## LOC101843888 NADPH--cytochrome P450 reductase in Mesocricetus auratus

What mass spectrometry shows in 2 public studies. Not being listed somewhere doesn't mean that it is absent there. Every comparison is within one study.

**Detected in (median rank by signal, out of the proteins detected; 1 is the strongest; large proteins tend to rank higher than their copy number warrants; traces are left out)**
  BHK-21 cells: rank 230 of 7000 (1 study)
  inferior colliculus: rank 1000 of 5000 (1 study)

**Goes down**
  hamster BHK-21 fibroblast cells; 4 °C cold exposure vs 37 °C: 1.3-fold (n=4)